## Gallus gallus ZNF830 Coiled-coil domain-containing protein 16

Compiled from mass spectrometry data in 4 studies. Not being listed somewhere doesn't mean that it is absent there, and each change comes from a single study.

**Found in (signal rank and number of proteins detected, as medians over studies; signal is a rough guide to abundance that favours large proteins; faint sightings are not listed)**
- DT40 cells — rank 1300 of 6100 (1 study)
- bursa of Fabricius (Gallus gallus with Reticuloendotheliosis virus) — rank 2100 of 5600 (1 study)
- chondrogenic micromass culture — rank 3700 of 5900 (1 study)
- midbrain — rank 3800 of 5800 (1 study)